## Danio rerio mvp (Major vault protein)

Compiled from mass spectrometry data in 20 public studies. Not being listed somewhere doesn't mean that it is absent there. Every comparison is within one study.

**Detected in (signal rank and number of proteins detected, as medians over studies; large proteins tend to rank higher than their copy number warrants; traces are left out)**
PAC2 cells: rank 84 of 6400 (1 study)
ventricle: rank 260 of 5000 (1 study)
atrium: rank 300 of 5300 (1 study)
embryo: rank 300 of 3800 (3 studies, 110 to 830)
gut: rank 110 of 480 (1 study)
larva: rank 300 of 3500 (2 studies, 180 to 420)
retina: rank 220 of 1300 (1 study)
sperm: rank 430 of 4700 (1 study)
larval trunk: rank 510 of 5700 (1 study)
heart: rank 250 of 1200 (1 study)
brain: rank 210 of 800 (1 study)
heart atrium: rank 310 of 830 (1 study)
testis: rank 370 of 1100 (1 study)
heart ventricle: rank 250 of 440 (1 study)
liver: rank 910 of 5200 (1 study)
eye: rank 830 of 2700 (1 study)
gastrointestinal tract: rank 1000 of 1700 (1 study)

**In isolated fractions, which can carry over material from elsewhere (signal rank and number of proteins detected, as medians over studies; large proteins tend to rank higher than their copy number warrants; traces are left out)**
lens, cortex: rank 110 of 1600 (1 study)
lens, nucleus: rank 160 of 1500 (1 study)

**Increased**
whole eyes of adult zebrafish | bbs1 knockout vs wild type | 2.3x (n=4)
zebrafish PAC2 embryonic cell line cultured cells | day 14 (stationary phase) vs day 8 (exponential phase) | 1.8x (n=4)
zebrafish PAC2 embryonic cell line cultured cells | day 28 (late stationary phase) vs day 4 (early exponential phase) | 1.9x (n=3)
zebrafish PAC2 embryonic cell line cultured cells | day 18 (early stationary phase) vs day 7 (mid-exponential phase) | 1.9x (n=3)